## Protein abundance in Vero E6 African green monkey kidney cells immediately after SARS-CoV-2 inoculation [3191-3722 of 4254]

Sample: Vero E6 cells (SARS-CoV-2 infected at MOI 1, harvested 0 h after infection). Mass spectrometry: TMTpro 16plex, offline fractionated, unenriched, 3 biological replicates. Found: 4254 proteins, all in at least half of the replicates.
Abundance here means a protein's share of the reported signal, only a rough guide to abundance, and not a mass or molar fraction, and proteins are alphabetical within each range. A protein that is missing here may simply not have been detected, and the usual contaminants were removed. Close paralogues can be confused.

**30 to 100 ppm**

| gene | description |
| --- | --- |
| A0A0D9QV23 | Methyltransferase-like protein |
| A0A0D9QX21 | Large ribosomal subunit protein uL1m |
| A0A0D9QY57 | Fip1 domain-containing protein |
| A0A0D9QZM0 | Aladin seven-bladed propeller domain-containing protein |
| A0A0D9R5K9 | Membrane magnesium transporter |
| A0A0D9R891 | CTP_transf_like domain-containing protein |
| A0A0D9RCL4 | Protein BRICK1 |
| A0A0D9RKB3 | Kinesin family member 1C |
| A0A0D9RNI2 | Ig-like domain-containing protein |
| A0A0D9RQE4 | Neuronal calcium sensor 1 |
| A0A0D9RT05 | Tudor domain-containing protein |
| A0A0D9RYW0 | GPALPP motifs-containing protein 1 |
| A0A0D9RZ81 | Creatine kinase B-type |
| A0A0D9S0E7 | non-specific serine/threonine protein kinase |
| A0A0D9S1W9 | SH3 domain-containing protein |
| A0A0D9S1X2 | Uncharacterized protein |
| A0A0D9S574 | Farnesyl pyrophosphate synthase |
| A0A0D9S5Z0 | Protein phosphatase 6 regulatory subunit 1 |
| A0A0D9S986 | Peptidyl-prolyl cis-trans isomerase |
| A0A0D9SBS4 | Small ribosomal subunit protein mS40 |
| A0A0D9SBY5 | Brix domain-containing protein |
| A0A0D9SDJ2 | Gem nuclear organelle associated protein 8 |
| ABCB6 | ATP binding cassette subfamily B member 6 (Langereis blood group) |
| ABHD16A | Abhydrolase domain containing 16A |
| ABI1 | Abl interactor 1 |
| ABRAXAS2 | Abraxas 2, BRISC complex subunit |
| ACADSB | Acyl-CoA dehydrogenase short/branched chain |
| ACBD3 | Acyl-CoA binding domain containing 3 |
| ACBD5 | Acyl-CoA binding domain containing 5 |
| ACSL5 | Acyl-CoA synthetase long chain family member 5 |
| ACTR10 | Actin related protein 10 |
| ADPRHL2 | ADP-ribosylhydrolase like 2 |
| ADRM1 | Adhesion regulating molecule 1 |
| ADSL | Adenylosuccinate lyase |
| ADSSL1 | Adenylosuccinate synthetase isozyme 1 |
| AKAP8L | A-kinase anchoring protein 8 like |
| ALDH1A2 | Aldehyde dehydrogenase 1 family member A2 |
| ALDH3A2 | Aldehyde dehydrogenase |
| ALDH6A1 | Aldehyde dehydrogenase 6 family member A1 |
| ALG11 | ALG11 alpha-1,2-mannosyltransferase |
| ALG5 | ALG5 dolichyl-phosphate beta-glucosyltransferase |
| AMACR | Alpha-methylacyl-CoA racemase |
| AMDHD2 | N-acetylglucosamine-6-phosphate deacetylase |
| APPL2 | Adaptor protein, phosphotyrosine interacting with PH domain and leucine zipper 2 |
| ARFGEF1 | ADP ribosylation factor guanine nucleotide exchange factor 1 |
| ARG2 | Arginase |
| ARHGAP31 | Rho GTPase activating protein 31 |
| ARHGAP5 | Rho GTPase activating protein 5 |
| ARID1A | AT-rich interaction domain 1A |
| ARID1B | AT-rich interaction domain 1B |
| ARID5B | AT-rich interaction domain 5B |
| ARPC1B | Actin-related protein 2/3 complex subunit |
| ASCC3 | Activating signal cointegrator 1 complex subunit 3 |
| ATAT1 | Alpha-tubulin N-acetyltransferase 1 |
| ATG2B | Autophagy related 2B |
| ATP6V0D1 | V-type proton ATPase subunit |
| ATRN | Attractin |
| AUH | AU RNA binding methylglutaconyl-CoA hydratase |
| B4GALT4 | Beta-1,4-galactosyltransferase 4 |
| BABAM2 | BRISC and BRCA1 A complex member 2 |
| BAG5 | BCL2 associated athanogene 5 |
| BCAT1 | Branched-chain-amino-acid aminotransferase |
| BDH2 | 3-hydroxybutyrate dehydrogenase 2 |
| BLM | BLM RecQ like helicase |
| BLOC1S6 | Biogenesis of lysosome-related organelles complex 1 subunit 6 |
| BLTP2 | Bridge-like lipid transfer protein family member 2 |
| BLVRA | Biliverdin reductase A |
| BORCS6 | BLOC-1 related complex subunit 6 |
| BPTF | Bromodomain PHD finger transcription factor |
| C11orf68 | Chromosome 11 open reading frame 68 |
| C12orf75 | Chromosome 12 open reading frame 75 |
| C18orf21 | Chromosome 18 open reading frame 21 |
| C1orf50 | Chromosome 1 open reading frame 50 |
| CACNA2D1 | Calcium voltage-gated channel auxiliary subunit alpha2delta 1 |
| CACTIN | Cactin, spliceosome C complex subunit |
| CALCOCO2 | Calcium binding and coiled-coil domain 2 |
| CAMK1D | Calcium/calmodulin dependent protein kinase ID |
| CASC4 | Cancer susceptibility 4 |
| CASP8 | Caspase 8 |
| CCDC47 | Coiled-coil domain containing 47 |
| CCDC8 | Coiled-coil domain containing 8 |
| CCNYL1 | Cyclin Y like 1 |
| CD2BP2 | CD2 cytoplasmic tail binding protein 2 |
| CD82 | Tetraspanin |
| CD99L2 | CD99 molecule like 2 |
| CDC16 | Cell division cycle 16 |
| CDC20 | Cell division cycle 20 |
| CDCA2 | Cell division cycle associated 2 |
| CDK16 | Cyclin dependent kinase 16 |
| CELF1 | CUGBP Elav-like family member 1 |
| CEP131 | Centrosomal protein 131 |
| CEP55 | Centrosomal protein 55 |
| CERS2 | Ceramide synthase 2 |
| CHAC2 | Gamma-glutamylcyclotransferase |
| CHERP | Calcium homeostasis endoplasmic reticulum protein |
| CIAPIN1 | Anamorsin |
| CIP2A | Cell proliferation regulating inhibitor of protein phosphatase 2A |
| CLN8 | CLN8 transmembrane ER and ERGIC protein |
| CMIP | C-Maf inducing protein |
| CNOT2 | CCR4-NOT transcription complex subunit 2 |
| CNOT6L | CCR4-NOT transcription complex subunit 6 like |
| CNPY4 | Canopy FGF signaling regulator 4 |
| COG3 | Component of oligomeric golgi complex 3 |
| COL5A2 | Collagen type V alpha 2 chain |
| COPS7B | COP9 signalosome subunit 7B |
| COQ8A | Coenzyme Q8A |
| CPNE1 | Copine 1 |
| CPOX | Coproporphyrinogen oxidase |
| CPPED1 | Calcineurin like phosphoesterase domain containing 1 |
| CRCP | CGRP receptor component |
| CRLF3 | Cytokine receptor like factor 3 |
| CTNNBIP1 | Catenin beta interacting protein 1 |
| CTSA | Carboxypeptidase |
| CUTA | CutA divalent cation tolerance homolog |
| CXXC1 | CXXC finger protein 1 |
| CYLD | CYLD lysine 63 deubiquitinase |
| CYTH3 | Cytohesin 3 |
| DAPK3 | Death associated protein kinase 3 |
| DCP1B | Decapping mRNA 1B |
| DCTN6 | Dynactin subunit 6 |
| DDHD1 | DDHD domain containing 1 |
| DECR2 | 2,4-dienoyl-CoA reductase 2 |
| DHRS7B | Dehydrogenase/reductase 7B |
| DHX32 | DEAH-box helicase 32 (putative) |
| DNAJC19 | DnaJ heat shock protein family (Hsp40) member C19 |
| DNAJC21 | DnaJ heat shock protein family (Hsp40) member C21 |
| DNAJC3 | DnaJ heat shock protein family (Hsp40) member C3 |
| DNAJC30 | DnaJ heat shock protein family (Hsp40) member C30 |
| DNAJC6 | DnaJ heat shock protein family (Hsp40) member C6 |
| DNAJC7 | DnaJ heat shock protein family (Hsp40) member C7 |
| DPM1 | Dolichol-phosphate mannosyltransferase subunit 1 |
| DR1 | Down-regulator of transcription 1 |
| DRG1 | Developmentally regulated GTP binding protein 1 |
| DTL | Denticleless E3 ubiquitin protein ligase homolog |
| DUSP3 | Dual specificity protein phosphatase |
| EAPP | E2F associated phosphoprotein |
| EARS2 | Glutamyl-tRNA synthetase 2, mitochondrial |
| EBAG9 | Receptor-binding cancer antigen expressed on SiSo cells |
| ECI2 | Enoyl-CoA delta isomerase 2 |
| ECT2 | Epithelial cell transforming 2 |
| EHBP1 | EH domain binding protein 1 |
| EHBP1L1 | EH domain binding protein 1 like 1 |
| EIF3J | Eukaryotic translation initiation factor 3 subunit J |
| ELP4 | Elongator acetyltransferase complex subunit 4 |
| EML3 | EMAP like 3 |
| ENG | Endoglin |
| ENPP1 | Ectonucleotide pyrophosphatase/phosphodiesterase 1 |
| EPDR1 | Ependymin related 1 |
| EPG5 | Ectopic P-granules autophagy protein 5 homolog |
| EPS15 | Epidermal growth factor receptor pathway substrate 15 |
| ERI1 | Exoribonuclease 1 |
| ESPL1 | Extra spindle pole bodies like 1, separase |
| EXOC4 | Exocyst complex component 4 |
| EXOSC2 | Exosome component 2 |
| FADS1 | Fatty acid desaturase 1 |
| FBXL8 | F-box domain-containing protein |
| FBXO11 | F-box protein 11 |
| FBXO21 | F-box protein 21 |
| FBXO30 | F-box protein 30 |
| FBXW11 | F-box and WD repeat domain containing 11 |
| FBXW9 | F-box and WD repeat domain containing 9 |
| FKBP11 | Peptidylprolyl isomerase |
| FKBPL | FKBP prolyl isomerase like |
| FLYWCH2 | FLYWCH family member 2 |
| FNDC3B | Fibronectin type III domain containing 3B |
| FOXP1 | Fork-head domain-containing protein |
| FTSJ1 | Putative tRNA (cytidine(32)/guanosine(34)-2-O)-methyltransferase |
| GAK | Cyclin G associated kinase |
| GALNT12 | Polypeptide N-acetylgalactosaminyltransferase |
| GATD1 | Glutamine amidotransferase like class 1 domain containing 1 |
| GCA | Grancalcin |
| GCFC2 | GC-rich sequence DNA-binding factor 2 |
| GCHFR | GTP cyclohydrolase I feedback regulator |
| GDAP1 | Ganglioside induced differentiation associated protein 1 |
| GID8 | GID complex subunit 8 homolog |
| GIGYF1 | GRB10 interacting GYF protein 1 |
| GINS1 | GINS complex subunit 1 |
| GLA | Alpha-galactosidase |
| GLB1 | Beta-galactosidase |
| GLIPR2 | GLI pathogenesis related 2 |
| GMFB | Glia maturation factor beta |
| GNA12 | G protein subunit alpha 12 |
| GNA13 | G protein subunit alpha 13 |
| GPAT4 | Glycerol-3-phosphate acyltransferase 4 |
| GPATCH1 | G-patch domain containing 1 |
| GPD2 | Glycerol-3-phosphate dehydrogenase |
| GRAMD1B | GRAM domain containing 1B |
| GRK6 | G protein-coupled receptor kinase |
| GTPBP8 | GTP binding protein 8 (putative) |
| GYG1 | Glycogenin 1 |
| GYS1 | Glycogen [starch] synthase |
| H6PD | Hexose-6-phosphate dehydrogenase/glucose 1-dehydrogenase |
| HACL1 | 2-hydroxyacyl-CoA lyase 1 |
| HAUS1 | HAUS augmin like complex subunit 1 |
| HDDC3 | HD domain containing 3 |
| HEBP2 | Heme binding protein 2 |
| HELZ | Helicase with zinc finger |
| HERC1 | HECT and RLD domain containing E3 ubiquitin protein ligase family member 1 |
| HIRIP3 | HIRA interacting protein 3 |
| HJURP | Holliday junction recognition protein |
| HLCS | Holocarboxylase synthetase |
| HMCES | Abasic site processing protein HMCES |
| HMG20B | High mobility group 20B |
| HMGN4 | High mobility group nucleosomal binding domain 4 |
| HS1BP3 | HCLS1 binding protein 3 |
| HSD17B11 | Hydroxysteroid 17-beta dehydrogenase 11 |
| HSD17B8 | Hydroxysteroid 17-beta dehydrogenase 8 |
| HSF1 | Heat shock transcription factor 1 |
| HSPBP1 | HSPA (Hsp70) binding protein 1 |
| HTRA2 | HtrA serine peptidase 2 |
| IAH1 | Isoamyl acetate hydrolyzing esterase 1 (putative) |
| IFT122 | Intraflagellar transport 122 |
| IGSF8 | Immunoglobulin superfamily member 8 |
| IMPAD1 | Inositol monophosphatase domain containing 1 |
| INPP5B | Inositol polyphosphate-5-phosphatase B |
| INTS1 | Integrator complex subunit 1 |
| INTS3 | Integrator complex subunit 3 |
| IPO8 | Importin 8 |
| IQSEC1 | IQ motif and Sec7 domain 1 |
| IRAK1 | Interleukin 1 receptor associated kinase 1 |
| IRF3 | Interferon regulatory factor 3 |
| ITFG1 | Integrin alpha FG-GAP repeat containing 1 |
| ITPA | Inosine triphosphate pyrophosphatase |
| ITPRIP | Inositol 1,4,5-trisphosphate receptor interacting protein |
| ITSN2 | Intersectin 2 |
| JADE1 | Jade family PHD finger 1 |
| JAK1 | Tyrosine-protein kinase |
| JPH1 | Junctophilin |
| KATNAL1 | Multifunctional fusion protein |
| KBTBD11 | Kelch repeat and BTB domain containing 11 |
| KCTD18 | Potassium channel tetramerization domain containing 18 |
| KDM1A | Lysine-specific histone demethylase |
| KDM2A | Lysine demethylase 2A |
| KDM3B | Lysine demethylase 3B |
| KDM5C | Lysine demethylase 5C |
| KEAP1 | Kelch like ECH associated protein 1 |
| KIFC3 | Kinesin family member C3 |
| KLC2 | Kinesin light chain 2 |
| KLC4 | Kinesin light chain 4 |
| KLHL42 | Kelch like family member 42 |
| KMT2A | Histone-lysine N-methyltransferase |
| KNTC1 | Kinetochore associated 1 |
| KRIT1 | Krev interaction trapped protein 1 |
| KYAT3 | Kynurenine aminotransferase 3 |
| KYNU | Kynureninase |
| LAMB2 | Laminin subunit beta 2 |
| LAMP1 | Lysosomal associated membrane protein 1 |
| LAS1L | LAS1 like, ribosome biogenesis factor |
| LCLAT1 | Lysocardiolipin acyltransferase 1 |
| LDHB | L-lactate dehydrogenase |
| LEO1 | LEO1 homolog, Paf1/RNA polymerase II complex component |
| LGMN | Legumain |
| LIMK1 | LIM domain kinase 1 |
| LIN37 | Lin-37 DREAM MuvB core complex component |
| LIN7A | Protein lin-7 homolog |
| LLPH | LLP homolog, long-term synaptic facilitation factor |
| LRBA | LPS responsive beige-like anchor protein |
| LRCH3 | Leucine rich repeats and calponin homology domain containing 3 |
| LRRN4CL | LRRN4 C-terminal like |
| LTN1 | Listerin E3 ubiquitin protein ligase 1 |
| LZIC | Leucine zipper and CTNNBIP1 domain containing |
| MAIP1 | Matrix AAA peptidase interacting protein 1 |
| MAP2K4 | Mitogen-activated protein kinase kinase 4 |
| MAPK14 | Mitogen-activated protein kinase |
| MAPK9 | Mitogen-activated protein kinase |
| MAPT | Microtubule-associated protein |
| MARK1 | Non-specific serine/threonine protein kinase |
| MB21D2 | Mab-21 domain containing 2 |
| MCCC1 | Methylcrotonoyl-CoA carboxylase 1 |
| MEA1 | Male-enhanced antigen 1 |
| MED18 | Mediator of RNA polymerase II transcription subunit 18 |
| MED24 | Mediator complex subunit 24 |
| MED25 | Mediator complex subunit 25 |
| MFAP1 | Microfibril associated protein 1 |
| MFN1 | Mitofusin 1 |
| MFN2 | Mitofusin 2 |
| MGME1 | Mitochondrial genome maintenance exonuclease 1 |
| MICAL2 | Microtubule associated monooxygenase, calponin and LIM domain containing 2 |
| MID1 | Midline 1 |
| MORC3 | MORC family CW-type zinc finger 3 |
| MOSPD2 | Motile sperm domain containing 2 |
| MPI | Mannose-6-phosphate isomerase |
| MPP1 | Membrane palmitoylated protein 1 |
| MRGBP | MRG domain binding protein |
| MRM1 | Mitochondrial rRNA methyltransferase 1 |
| MRPL12 | Mitochondrial ribosomal protein L12 |
| MRPL44 | Mitochondrial ribosomal protein L44 |
| MRPL57 | Mitochondrial ribosomal protein L57 |
| MRPS14 | Mitochondrial ribosomal protein S14 |
| MTFP1 | Mitochondrial fission process 1 |
| MTRR | 5-methyltetrahydrofolate-homocysteine methyltransferase reductase |
| MYORG | Myogenesis regulating glycosidase (putative) |
| NAB2 | NGFI-A binding protein 2 |
| NACC1 | Nucleus accumbens associated 1 |
| NAGLU | N-acetyl-alpha-glucosaminidase |
| NAPG | NSF attachment protein gamma |
| NCAPH2 | Non-SMC condensin II complex subunit H2 |
| NDUFA7 | NADH dehydrogenase [ubiquinone] 1 alpha subcomplex subunit 7 |
| NDUFAF5 | NADH:ubiquinone oxidoreductase complex assembly factor 5 |
| NDUFB5 | NADH:ubiquinone oxidoreductase subunit B5 |
| NDUFS7 | NADH:ubiquinone oxidoreductase core subunit S7 |
| NDUFS8 | NADH:ubiquinone oxidoreductase core subunit S8 |
| NFX1 | Nuclear transcription factor, X-box binding 1 |
| NFXL1 | Nuclear transcription factor, X-box binding like 1 |
| NFYC | Nuclear transcription factor Y subunit gamma |
| NGRN | Neugrin, neurite outgrowth associated |
| NIF3L1 | NIF3-like protein 1 |
| NKAPD1 | NKAP domain containing 1 |
| NLE1 | Notchless homolog 1 |
| NOB1 | RNA-binding protein NOB1 |
| NOL7 | Nucleolar protein 7 |
| NOP10 | NOP10 ribonucleoprotein |
| NRBP1 | Nuclear receptor binding protein 1 |
| NRDC | Nardilysin convertase |
| NUDT3 | Nudix hydrolase 3 |
| NUF2 | NUF2 component of NDC80 kinetochore complex |
| NUP160 | Nucleoporin 160 |
| NUP37 | Nucleoporin 37 |
| NUP43 | Nucleoporin 43 |
| NUP62 | Nucleoporin 62 |
| OBI1 | ORC ubiquitin ligase 1 |
| OCLN | Occludin |
| ODR4 | Odr-4 GPCR localization factor homolog |
| OGFOD3 | 2-oxoglutarate and iron dependent oxygenase domain containing 3 |
| OPTN | Optineurin |
| OSBPL5 | Oxysterol-binding protein |
| OSBPL8 | Oxysterol-binding protein |
| OTUD7B | OTU deubiquitinase 7B |
| OVCA2 | OVCA2 serine hydrolase domain containing |
| PAIP1 | Poly(A) binding protein interacting protein 1 |
| PANK4 | 4-phosphopantetheine phosphatase |
| PARD3 | Par-3 family cell polarity regulator |
| PARN | Poly(A)-specific ribonuclease |
| PATJ | PATJ crumbs cell polarity complex component |
| PATL1 | PAT1 homolog 1, processing body mRNA decay factor |
| PCCA | Propionyl-CoA carboxylase subunit alpha |
| PCIF1 | PDX1 C-terminal inhibiting factor 1 |
| PCNT | Pericentrin |
| PCYOX1L | Prenylcysteine oxidase 1 like |
| PDCD2 | Programmed cell death 2 |
| PDE12 | Phosphodiesterase 12 |
| PDK2 | Protein-serine/threonine kinase |
| PDLIM5 | PDZ and LIM domain 5 |
| PDP1 | Pyruvate dehyrogenase phosphatase catalytic subunit 1 |
| PFKFB3 | 6-phosphofructo-2-kinase/fructose-2,6-biphosphatase 3 |
| PGM1 | Phosphoglucomutase 1 |
| PHKA1 | Phosphorylase b kinase regulatory subunit |
| PICK1 | Protein interacting with PRKCA 1 |
| PIGU | Phosphatidylinositol glycan anchor biosynthesis class U |
| PIH1D1 | PIH1 domain containing 1 |
| PIK3CD | Phosphatidylinositol 4,5-bisphosphate 3-kinase catalytic subunit |
| PIPOX | Pipecolic acid and sarcosine oxidase |
| PITPNM1 | Phosphatidylinositol transfer protein membrane associated 1 |
| PLSCR1 | Phospholipid scramblase |
| POFUT1 | Protein O-fucosyltransferase 1 |
| POFUT2 | Protein O-fucosyltransferase 2 |
| POGLUT1 | Protein O-glucosyltransferase 1 |
| POLR2M | RNA polymerase II subunit M |
| POP1 | POP1 homolog, ribonuclease P/MRP subunit |
| POP4 | Ribonuclease P protein subunit p29 |
| POSTN | Periostin |
| PPFIA3 | PTPRF interacting protein alpha 3 |
| PPIL2 | Peptidylprolyl isomerase like 2 |
| PPP1R11 | Protein phosphatase 1 regulatory inhibitor subunit 11 |
| PPP2R2D | Serine/threonine-protein phosphatase 2A 55 kDa regulatory subunit B |
| PRKAA2 | Non-specific serine/threonine protein kinase |
| PRKACB | Protein kinase cAMP-activated catalytic subunit beta |
| PRKCI | Protein kinase C |
| PROSER2 | Proline and serine rich 2 |
| PRPF39 | Pre-mRNA processing factor 39 |
| PRR12 | Proline rich 12 |
| PRRC2B | Proline rich coiled-coil 2B |
| PRUNE1 | Prune exopolyphosphatase 1 |
| PSD3 | Pleckstrin and Sec7 domain containing 3 |
| PTAR1 | Protein prenyltransferase alpha subunit repeat containing 1 |
| PTPN12 | Tyrosine-protein phosphatase non-receptor type 12 |
| PTPN13 | Protein tyrosine phosphatase non-receptor type 13 |
| PXN | Paxillin |
| PYCR1 | Pyrroline-5-carboxylate reductase |
| RAB2A | RAB2A, member RAS oncogene family |
| RAB35 | RAB35, member RAS oncogene family |
| RAD21 | RAD21 cohesin complex component |
| RAD54B | DNA repair and recombination protein RAD54B |
| RALGAPB | Ral GTPase activating protein non-catalytic beta subunit |
| RANBP3 | RAN binding protein 3 |
| RANBP6 | RAN binding protein 6 |
| RBCK1 | RANBP2-type and C3HC4-type zinc finger containing 1 |
| RCCD1 | RCC1 domain containing 1 |
| RCOR2 | REST corepressor 2 |
| REEP2 | Receptor expression-enhancing protein |
| RELA | RELA proto-oncogene, NF-kB subunit |
| REXO4 | REX4 homolog, 3-5 exonuclease |
| RFC4 | Replication factor C subunit 4 |
| RGS7 | Regulator of G protein signaling 7 |
| RHPN2 | Rhophilin Rho GTPase binding protein 2 |
| RIN3 | Ras and Rab interactor 3 |
| RIPK1 | Receptor interacting serine/threonine kinase 1 |
| RNF14 | RBR-type E3 ubiquitin transferase |
| RNF31 | Ring finger protein 31 |
| RPRD1B | Regulation of nuclear pre-mRNA domain containing 1B |
| RPS19BP1 | Ribosomal protein S19 binding protein 1 |
| RPS6KB1 | Ribosomal protein S6 kinase |
| RRM2B | Ribonucleotide reductase regulatory TP53 inducible subunit M2B |
| RSF1 | Remodeling and spacing factor 1 |
| RTN4IP1 | Reticulon 4 interacting protein 1 |
| SBF2 | SET binding factor 2 |
| SCFD2 | Sec1 family domain containing 2 |
| SDR39U1 | Short chain dehydrogenase/reductase family 39U member 1 |
| SEC63 | SEC63 homolog, protein translocation regulator |
| SERPINE2 | Serpin family E member 2 |
| SF3A2 | Splicing factor 3a subunit 2 |
| SGO2 | Shugoshin 2 |
| SH3BP4 | SH3 domain binding protein 4 |
| SH3D19 | SH3 domain containing 19 |
| SH3RF1 | SH3 domain containing ring finger 1 |
| SHTN1 | Shootin 1 |
| SIKE1 | Suppressor of IKBKE 1 |
| SIRT1 | Sirtuin 1 |
| SLC16A3 | Solute carrier family 16 member 3 |
| SLC27A1 | Solute carrier family 27 member 1 |
| SLC29A1 | Solute carrier family 29 member 1 (Augustine blood group) |
| SLC30A6 | Solute carrier family 30 member 6 |
| SLC39A10 | Solute carrier family 39 member 10 |
| SLC46A1 | Solute carrier family 46 member 1 |
| SLC7A1 | Solute carrier family 7 member 1 |
| SLC9A7 | Sodium/hydrogen exchanger |
| SMARCD1 | SWI/SNF related, matrix associated, actin dependent regulator of chromatin, subfamily d, member 1 |
| SNRPN | Small nuclear ribonucleoprotein-associated protein |
| SNX17 | Sorting nexin 17 |
| SNX27 | Sorting nexin 27 |
| SNX9 | Sorting nexin |
| SON | SON DNA binding protein |
| SORBS3 | Sorbin and SH3 domain containing 3 |
| SORCS3 | Sortilin related VPS10 domain containing receptor 3 |
| SP1 | Sp1 transcription factor |
| SPAG1 | Sperm associated antigen 1 |
| SPAG5 | Sperm associated antigen 5 |
| SPART | Spartin |
| SPATA5L1 | Spermatogenesis associated 5 like 1 |
| SPATS2L | Spermatogenesis associated serine rich 2 like |
| SPCS3 | Signal peptidase complex subunit 3 |
| SPINDOC | Spindlin interactor and repressor of chromatin binding |
| SRGAP2 | SLIT-ROBO Rho GTPase-activating protein 2 |
| SRR | Serine racemase |
| ST6GALNAC4 | ST6 N-acetylgalactosaminide alpha-2,6-sialyltransferase 4 |
| STAMBPL1 | STAM binding protein like 1 |
| STK24 | Serine/threonine kinase 24 |
| STX16 | Syntaxin 16 |
| STX6 | Syntaxin 6 |
| STXBP5L | Syntaxin binding protein 5 like |
| SUDS3 | SDS3 homolog, SIN3A corepressor complex component |
| SUGP1 | SURP and G-patch domain containing 1 |
| SVIP | Small VCP interacting protein |
| SZRD1 | SUZ domain-containing protein |
| SZT2 | SZT2 subunit of KICSTOR complex |
| TAOK3 | TAO kinase 3 |
| TARBP2 | RISC-loading complex subunit TARBP2 |
| TBC1D14 | TBC1 domain family member 14 |
| TBC1D17 | TBC1 domain family member 17 |
| TBC1D2B | TBC1 domain family member 2B |
| TBCE | CAP-Gly domain-containing protein |
| TFCP2 | Transcription factor CP2 |
| TGFB2 | Transforming growth factor beta |
| TGOLN2 | Trans-golgi network protein 2 |
| THG1L | tRNA(His) guanylyltransferase |
| THOC1 | THO complex 1 |
| THUMPD3 | THUMP domain containing 3 |
| TIMELESS | Timeless circadian regulator |
| TIMM13 | Translocase of inner mitochondrial membrane 13 |
| TIMM21 | Translocase of inner mitochondrial membrane 21 |
| TIMM29 | Translocase of inner mitochondrial membrane 29 |
| TM9SF2 | Transmembrane 9 superfamily member |
| TM9SF3 | Transmembrane 9 superfamily member |
| TMED5 | Transmembrane p24 trafficking protein 5 |
| TMEM115 | Transmembrane protein 115 |
| TMEM63B | Transmembrane protein 63B |
| TMOD2 | Tropomodulin 2 |
| TNFAIP3 | TNF alpha induced protein 3 |
| TNFRSF10B | TNF receptor superfamily member 10b |
| TNIP1 | TNFAIP3 interacting protein 1 |
| TOLLIP | Toll interacting protein |
| TOM1L1 | Target of myb1 like 1 membrane trafficking protein |
| TOR1AIP2 | Torsin 1A interacting protein 2 |
| TRAM1 | Translocating chain-associated membrane protein |
| TRAPPC3 | Trafficking protein particle complex subunit |
| TRIP4 | Thyroid hormone receptor interactor 4 |
| TSEN15 | tRNA splicing endonuclease subunit 15 |
| TSPAN9 | Tetraspanin |
| TTPAL | Alpha tocopherol transfer protein like |
| UBE4A | Ubiquitination factor E4A |
| UBL5 | Ubiquitin like 5 |
| UBQLN4 | Ubiquitin-like domain-containing protein |
| UCK2 | Uridine-cytidine kinase |
| UFL1 | UFM1 specific ligase 1 |
| UHRF1BP1 | UHRF1 binding protein 1 |
| UHRF2 | Ubiquitin like with PHD and ring finger domains 2 |
| USP47 | Ubiquitin specific peptidase 47 |
| VANGL1 | Vang-like protein |
| VCAN | Versican |
| VIRMA | Vir like m6A methyltransferase associated |
| VKORC1L1 | Vitamin K epoxide reductase complex subunit 1 like 1 |
| VPS33B | Vacuolar protein sorting-associated protein 33B |
| VPS35L | VPS35 endosomal protein sorting factor like |
| VPS51 | VPS51 subunit of GARP complex |
| WASL | WASP like actin nucleation promoting factor |
| WBP2 | WW domain binding protein 2 |
| WDR12 | Ribosome biogenesis protein WDR12 |
| WDR19 | WD repeat domain 19 |
| WDR26 | WD repeat domain 26 |
| WDR61 | WD repeat domain 61 |
| WDR75 | WD repeat domain 75 |
| WIPF2 | WAS/WASL interacting protein family member 2 |
| WWC2 | WW and C2 domain containing 2 |
| XPO6 | Exportin 6 |
| YIPF3 | Yip1 domain family member 3 |
| YME1L1 | YME1 like 1 ATPase |
| YTHDF2 | YTH N6-methyladenosine RNA binding protein 2 |
| ZADH2 | Zinc binding alcohol dehydrogenase domain containing 2 |
| ZBTB21 | Zinc finger and BTB domain containing 21 |
| ZCCHC17 | Zinc finger CCHC-type containing 17 |
| ZFAND2B | Zinc finger AN1-type containing 2B |
| ZFP36L1 | ZFP36 ring finger protein like 1 |
| ZFYVE16 | Zinc finger FYVE-type containing 16 |
| ZGPAT | Zinc finger CCCH-type and G-patch domain containing |
| ZKSCAN1 | Zinc finger with KRAB and SCAN domains 1 |
| ZMYM4 | Zinc finger MYM-type containing 4 |
| ZMYND8 | Zinc finger MYND-type containing 8 |
| ZNF326 | Zinc finger protein 326 |
| ZNF512B | Zinc finger protein 512B |
| ZNF609 | Zinc finger protein 609 |
| ZNF622 | Zinc finger protein 622 |
| ZNF787 | Zinc finger protein 787 |